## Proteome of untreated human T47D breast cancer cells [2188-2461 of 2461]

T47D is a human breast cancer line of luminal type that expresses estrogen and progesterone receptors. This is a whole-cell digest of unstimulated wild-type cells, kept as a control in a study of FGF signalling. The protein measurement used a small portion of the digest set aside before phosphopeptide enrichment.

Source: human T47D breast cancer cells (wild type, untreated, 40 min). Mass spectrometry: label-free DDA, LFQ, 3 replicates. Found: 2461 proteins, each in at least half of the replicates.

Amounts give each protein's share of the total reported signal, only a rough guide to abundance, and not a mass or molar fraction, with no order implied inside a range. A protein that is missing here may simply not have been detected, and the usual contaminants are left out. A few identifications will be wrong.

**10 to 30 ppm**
• ACBD7 (Acyl-CoA-binding domain-containing protein 7)
• ACSS1 (Acetyl-coenzyme A synthetase 2-like, mitochondrial)
• ALCAM (CD166 antigen)
• AP2A2 (AP-2 complex subunit alpha-2)
• AP3S1 (AP-3 complex subunit sigma-1)
• APOE (Apolipoprotein E)
• ARFIP2 (Arfaptin-2)
• ARHGAP17 (Rho GTPase-activating protein 17)
• ARHGEF7 (Rho guanine nucleotide exchange factor 7)
• ARMC8 (Armadillo repeat-containing protein 8)
• ARPC1B (Actin-related protein 2/3 complex subunit 1B)
• ASH2L (Set1/Ash2 histone methyltransferase complex subunit ASH2)
• ATP6AP2 (Renin receptor)
• ATP6V1D (V-type proton ATPase subunit D)
• ATP6V1F (V-type proton ATPase subunit F)
• C11orf68 (UPF0696 protein C11orf68)
• CCDC134 (Coiled-coil domain-containing protein 134)
• CCDC51 (Mitochondrial potassium channel)
• CDK9 (Cyclin-dependent kinase 9)
• CHLSN (Protein cholesin)
• CHMP2A (Charged multivesicular body protein 2a)
• CHMP3 (Charged multivesicular body protein 3)
• CHTOP (Chromatin target of PRMT1 protein)
• CIT (Citron Rho-interacting kinase)
• CKS2 (Cyclin-dependent kinases regulatory subunit 2)
• CLMN (Calmin)
• CLPB (Mitochondrial disaggregase)
• CNPY3 (Protein canopy homolog 3)
• COG6 (Conserved oligomeric Golgi complex subunit 6)
• COLGALT1 (Procollagen galactosyltransferase 1)
• COMMD10 (COMM domain-containing protein 10)
• COMMD2 (COMM domain-containing protein 2)
• COMMD4 (COMM domain-containing protein 4)
• COPS3 (COP9 signalosome complex subunit 3)
• COQ9 (Ubiquinone biosynthesis protein COQ9, mitochondrial)
• COX6A1 (Cytochrome c oxidase subunit 6A1, mitochondrial)
• CUL4B (Cullin-4B)
• DAG1 (Dystroglycan 1)
• DBN1 (Drebrin)
• DCK (Deoxycytidine kinase)
• DCTN5 (Dynactin subunit 5)
• DECR2 (Peroxisomal 2,4-dienoyl-CoA reductase [(3E)-enoyl-CoA-producing])
• DERPC (Decreased expression in renal and prostate cancer protein)
• DGLUCY (D-glutamate cyclase, mitochondrial)
• DHFR (Dihydrofolate reductase)
• DHRS4 (Dehydrogenase/reductase SDR family member 4)
• DHX36 (ATP-dependent DNA/RNA helicase DHX36)
• DIS3 (Exosome complex exonuclease RRP44)
• DRAP1 (Dr1-associated corepressor)
• DTD1 (D-aminoacyl-tRNA deacylase 1)
• EBP (3-beta-hydroxysteroid-Delta(8),Delta(7)-isomerase)
• EEFSEC (Selenocysteine-specific elongation factor)
• EI24 (Etoposide-induced protein 2.4 homolog)
• EMC2 (ER membrane protein complex subunit 2)
• EMC3 (ER membrane protein complex subunit 3)
• ENY2 (Transcription and mRNA export factor ENY2)
• EPS15 (Epidermal growth factor receptor substrate 15)
• ERAL1 (GTPase Era, mitochondrial)
• ESRP2 (Epithelial splicing regulatory protein 2)
• ETHE1 (Persulfide dioxygenase ETHE1, mitochondrial)
• EXOC6 (Exocyst complex component 6)
• EXOSC7 (Exosome complex component RRP42)
• FAM136A (Protein FAM136A)
• FHL2 (Four and a half LIM domains protein 2)
• FHOD1 (FH1/FH2 domain-containing protein 1)
• FUCA2 (Plasma alpha-L-fucosidase)
• FYTTD1 (UAP56-interacting factor)
• GCLC (Glutamate--cysteine ligase catalytic subunit)
• GIPC1 (PDZ domain-containing protein GIPC1)
• GOLGA5 (Golgin subfamily A member 5)
• GOLM2 (Protein GOLM2)
• GPKOW (G-patch domain and KOW motifs-containing protein)
• GPX4 (Phospholipid hydroperoxide glutathione peroxidase GPX4)
• GRIPAP1 (GRIP1-associated protein 1)
• GTF2F2 (General transcription factor IIF subunit 2)
• GTPBP10 (GTP-binding protein 10)
• GYS1 (Glycogen [starch] synthase, muscle)
• H2AC4 (Histone H2A type 1-B/E)
• HCCS (Holocytochrome c-type synthase)
• HEXIM1 (Protein HEXIM1)
• HGH1 (Protein HGH1 homolog)
• HIKESHI (Protein Hikeshi)
• HNRNPH2 (Heterogeneous nuclear ribonucleoprotein H2)
• HPCAL1/HPCA (Hippocalcin-like protein 1)
• HSD17B8 ((3R)-3-hydroxyacyl-CoA dehydrogenase)
• IDH3G (Isocitrate dehydrogenase [NAD] subunit gamma, mitochondrial)
• IMPA1 (Inositol monophosphatase 1)
• INPPL1 (Phosphatidylinositol 3,4,5-trisphosphate 5-phosphatase 2)
• ISG15 (Ubiquitin-like protein ISG15)
• ITGB5 (Integrin beta-5)
• KNTC1 (Kinetochore-associated protein 1)
• KPNA1 (Importin subunit alpha-5)
• KRR1 (KRR1 small subunit processome component homolog)
• LGALS8 (Galectin-8)
• LPCAT1 (Lysophosphatidylcholine acyltransferase 1)
• LRATD2 (Protein LRATD2)
• LSM12 (Protein LSM12)
• LSM3 (U6 snRNA-associated Sm-like protein LSm3)
• LSM6 (U6 snRNA-associated Sm-like protein LSm6)
• LYRM4 (LYR motif-containing protein 4)
• LZTFL1 (Leucine zipper transcription factor-like protein 1)
• MANBA (Beta-mannosidase)
• MARK2 (Serine/threonine-protein kinase MARK2)
• METTL26 (Methyltransferase-like 26)
• MIA3 (Transport and Golgi organization protein 1 homolog)
• MLH1 (DNA mismatch repair protein Mlh1)
• MRFAP1 (MORF4 family-associated protein 1)
• MRPL27 (Large ribosomal subunit protein bL27m)
• MRPS33 (Small ribosomal subunit protein mS33)
• MRPS6 (Small ribosomal subunit protein bS6m)
• MSH3 (DNA mismatch repair protein Msh3)
• MSI2 (RNA-binding protein Musashi homolog 2)
• MSTO1 (Protein misato homolog 1)
• MTIF2 (Translation initiation factor IF-2, mitochondrial)
• MYCBP (c-Myc-binding protein)
• NCAPH (Condensin complex subunit 2)
• NCK1 (SH2/SH3 adapter protein NCK1)
• NDUFS5 (NADH dehydrogenase [ubiquinone] iron-sulfur protein 5)
• NDUFV3 (NADH dehydrogenase [ubiquinone] flavoprotein 3, mitochondrial)
• NEDD8 (Ubiquitin-like protein NEDD8)
• NEK7 (Serine/threonine-protein kinase Nek7)
• NEK9 (Serine/threonine-protein kinase Nek9)
• NEMF (Ribosome quality control complex subunit NEMF)
• NHERF2 (Na(+)/H(+) exchange regulatory cofactor NHE-RF2)
• NIFK (MKI67 FHA domain-interacting nucleolar phosphoprotein)
• NSA2 (Ribosome biogenesis protein NSA2 homolog)
• NT5C3A (Cytosolic 5'-nucleotidase 3A)
• NUFIP2 (FMR1-interacting protein NUFIP2)
• OTUD6B (Deubiquitinase OTUD6B)
• PACSIN1 (Protein kinase C and casein kinase substrate in neurons protein 1)
• PAK4 (Serine/threonine-protein kinase PAK 4)
• PARVA (Alpha-parvin)
• PBK (Lymphokine-activated killer T-cell-originated protein kinase)
• PBXIP1 (Pre-B-cell leukemia transcription factor-interacting protein 1)
• PCM1 (Pericentriolar material 1 protein)
• PCYOX1L (Prenylcysteine oxidase 1-like)
• PDLIM1 (PDZ and LIM domain protein 1)
• PELO (Protein pelota homolog)
• PELP1 (Proline-, glutamic acid- and leucine-rich protein 1)
• PFDN4 (Prefoldin subunit 4)
• PGGT1B (Geranylgeranyl transferase type-1 subunit beta)
• PIN4 (Peptidyl-prolyl cis-trans isomerase NIMA-interacting 4)
• PIR (Pirin)
• PLAA (Phospholipase A-2-activating protein)
• PNPO (Pyridoxine-5'-phosphate oxidase)
• POLD2 (DNA polymerase delta subunit 2)
• POLDIP3 (Polymerase delta-interacting protein 3)
• POLR2L (DNA-directed RNA polymerases I, II, and III subunit RPABC5)
• PPL (Periplakin)
• PPM1A (Protein phosphatase 1A)
• PRPF31 (U4/U6 small nuclear ribonucleoprotein Prp31)
• PRPF38A (Pre-mRNA-splicing factor 38A)
• PRPS1 (Ribose-phosphate pyrophosphokinase 1)
• PSMB8 (Proteasome subunit beta type-8)
• PTGFRN (Prostaglandin F2 receptor negative regulator)
• PTK2 (Focal adhesion kinase 1)
• PUM3 (Pumilio homolog 3)
• PUS1 (Pseudouridylate synthase 1 homolog)
• QDPR (Dihydropteridine reductase)
• RAB22A/RAB31 (Ras-related protein Rab-22A)
• RAB27B (Ras-related protein Rab-27B)
• RAB32 (Ras-related protein Rab-32)
• RAF1 (RAF proto-oncogene serine/threonine-protein kinase)
• RALB (Ras-related protein Ral-B)
• RBM27 (RNA-binding protein 27)
• RBM42 (RNA-binding protein 42)
• RBM47 (RNA-binding protein 47)
• RDH13 (Retinol dehydrogenase 13)
• RETSAT (All-trans-retinol 13,14-reductase)
• RIDA (2-iminobutanoate/2-iminopropanoate deaminase)
• RIPK1 (Receptor-interacting serine/threonine-protein kinase 1)
• RMND1 (Required for meiotic nuclear division protein 1 homolog)
• RP2 (Protein XRP2)
• RPAP3 (RNA polymerase II-associated protein 3)
• RPS6KA1 (Ribosomal protein S6 kinase alpha-1)
• RRAGA/RRAGB (Ras-related GTP-binding protein A)
• RRAGC/RRAGD (Ras-related GTP-binding protein C)
• RRP1 (Ribosomal RNA processing protein 1 homolog A)
• RRP15 (RRP15-like protein)
• RWDD1 (RWD domain-containing protein 1)
• S100A4 (Protein S100-A4)
• SAP18 (Histone deacetylase complex subunit SAP18)
• SART1 (U4/U6.U5 tri-snRNP-associated protein 1)
• SCARB1 (Scavenger receptor class B member 1)
• SCD (Stearoyl-CoA desaturase)
• SEC14L2 (SEC14-like protein 2)
• SEC22A (Vesicle-trafficking protein SEC22a)
• SEC61B (Protein transport protein Sec61 subunit beta)
• SEH1L (Nucleoporin SEH1)
• SEPTIN10 (Septin-10)
• SH3BGRL3 (SH3 domain-binding glutamic acid-rich-like protein 3)
• SH3GLB1 (Endophilin-B1)
• SLTM (SAFB-like transcription modulator)
• SMYD2 (N-lysine methyltransferase SMYD2)
• SNX27 (Sorting nexin-27)
• SPG21 (Maspardin)
• SQSTM1 (Sequestosome-1)
• STAMBP (STAM-binding protein)
• STAT2 (Signal transducer and activator of transcription 2)
• STRN (Striatin)
• SUN1 (SUN domain-containing protein 1)
• SUPT5H (Transcription elongation factor SPT5)
• SYTL1 (Synaptotagmin-like protein 1)
• TAOK3 (Serine/threonine-protein kinase TAO3)
• TAP2 (Antigen peptide transporter 2)
• TAX1BP3 (Tax1-binding protein 3)
• THOC3 (THO complex subunit 3)
• TMA7B/TMA7 (Translation machinery-associated protein 7B)
• TOM1L1 (TOM1-like protein 1)
• TP53BP1 (TP53-binding protein 1)
• TP53I11 (Tumor protein p53-inducible protein 11)
• TPBG (Trophoblast glycoprotein)
• TPRKB (EKC/KEOPS complex subunit TPRKB)
• TRA2A (Transformer-2 protein homolog alpha)
• TRAPPC6B (Trafficking protein particle complex subunit 6B)
• TXNRD2 (Thioredoxin reductase 2, mitochondrial)
• UBE2E3/UBE2E1 (Ubiquitin-conjugating enzyme E2 E3)
• UBE2R2 (Ubiquitin-conjugating enzyme E2 R2)
• UBE2V2 (Ubiquitin-conjugating enzyme E2 variant 2)
• UBR5 (E3 ubiquitin-protein ligase UBR5)
• UCHL3 (Ubiquitin carboxyl-terminal hydrolase isozyme L3)
• UFSP2 (Ufm1-specific protease 2)
• UNC119B (Protein unc-119 homolog B)
• UQCC2 (Ubiquinol-cytochrome c reductase complex assembly factor 2)
• VPS41 (Vacuolar protein sorting-associated protein 41 homolog)
• WASHC3 (WASH complex subunit 3)
• WBP11 (WW domain-binding protein 11)
• WDR11 (WD repeat-containing protein 11)
• WDR5 (WD repeat-containing protein 5)
• YME1L1 (ATP-dependent zinc metalloprotease YME1L1)
• YTHDC1 (YTH domain-containing protein 1)
• ZMIZ1/ZMIZ2 (Zinc finger MIZ domain-containing protein 1)
• ZNRD2 (Protein ZNRD2)
• ZPR1 (Zinc finger protein ZPR1)

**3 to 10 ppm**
• ACSF2 (Medium-chain acyl-CoA ligase ACSF2, mitochondrial)
• ARFGAP3 (ADP-ribosylation factor GTPase-activating protein 3)
• ARL6IP5 (PRA1 family protein 3)
• ATXN3 (Ataxin-3)
• COA6 (Cytochrome c oxidase assembly factor 6 homolog)
• COX14 (Cytochrome c oxidase assembly protein COX14)
• COX17 (Cytochrome c oxidase copper chaperone)
• DDX41 (Probable ATP-dependent RNA helicase DDX41)
• DST (Dystonin)
• DTNBP1 (Dysbindin)
• EXOC8 (Exocyst complex component 8)
• HACD2 (Very-long-chain (3R)-3-hydroxyacyl-CoA dehydratase 2)
• KGD4 (Alpha-ketoglutarate dehydrogenase component 4)
• KIF4A (Chromosome-associated kinesin KIF4A)
• LARP4B (La-related protein 4B)
• LARP7 (La-related protein 7)
• LLPH (Protein LLP homolog)
• METAP1 (Methionine aminopeptidase 1)
• MMUT (Methylmalonyl-CoA mutase, mitochondrial)
• NOSIP (Nitric oxide synthase-interacting protein)
• NUMB (Protein numb homolog)
• OGFR (Opioid growth factor receptor)
• PHF6 (PHD finger protein 6)
• PIK3CB (Phosphatidylinositol 4,5-bisphosphate 3-kinase catalytic subunit beta isoform)
• PKN2 (Serine/threonine-protein kinase N2)
• RGS10 (Regulator of G-protein signaling 10)
• RNF20 (E3 ubiquitin-protein ligase BRE1A)
• RPL37 (Large ribosomal subunit protein eL37)
• RRP1B (Ribosomal RNA processing protein 1 homolog B)
• SMARCD2 (SWI/SNF-related matrix-associated actin-dependent regulator of chromatin subfamily D member 2)
• SRXN1 (Sulfiredoxin-1)
• STAM2 (Signal transducing adapter molecule 2)
• STMN1 (Stathmin)
• TM7SF2 (Delta(14)-sterol reductase TM7SF2)
• TRMT5 (tRNA (guanine(37)-N(1))-methyltransferase)
• TXLNG (Gamma-taxilin)
• UCK2 (Uridine-cytidine kinase 2)
• UQCC6 (Ubiquinol-cytochrome c reductase complex assembly factor 6)
• USP39 (Ubiquitin carboxyl-terminal hydrolase 39)
• YTHDF2 (YTH domain-containing family protein 2)